Sus scrofa RPL37A – Uncharacterized protein

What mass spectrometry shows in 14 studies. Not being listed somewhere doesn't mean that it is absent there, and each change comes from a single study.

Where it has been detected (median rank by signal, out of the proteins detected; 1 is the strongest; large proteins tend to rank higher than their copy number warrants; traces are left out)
• ileum [no. 210 of 3300 (1 study)]
• pancreas [no. 340 of 6500 (2 studies, 270 to 420)]
• duodenum [no. 350 of 3500 (1 study)]
• stomach pylorus [no. 490 of 3000 (1 study)]
• jejunum [no. 550 of 3500 (1 study)]
• proximal colon [no. 590 of 3500 (1 study)]
• cecum [no. 630 of 3500 (1 study)]
• distal colon [no. 620 of 3200 (1 study)]
• breast [no. 540 of 2200 (1 study)]
• stomach fundus [no. 610 of 2400 (1 study)]
• pancreatic ductal organoids [no. 1300 of 8300 (1 study)]
• liver [no. 910 of 3700 (2 studies, 830 to 980)]
• IPEC-J2 cells (Sus scrofa with Salmonella enterica) [no. 880 of 2100 (1 study)]
• artery [no. 960 of 2100 (1 study)]
• lung [no. 1900 of 6100 (1 study)]
• airway leukocytes [no. 1300 of 2400 (1 study)]
• lung [no. 1500 of 2800 (2 studies, 340 to 2600)]
• skeletal muscle [no. 2000 of 3000 (1 study)]

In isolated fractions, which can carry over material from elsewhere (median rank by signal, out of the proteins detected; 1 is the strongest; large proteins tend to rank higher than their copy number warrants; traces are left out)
• stomach, extracellular matrix [no. 160 of 560 (1 study)]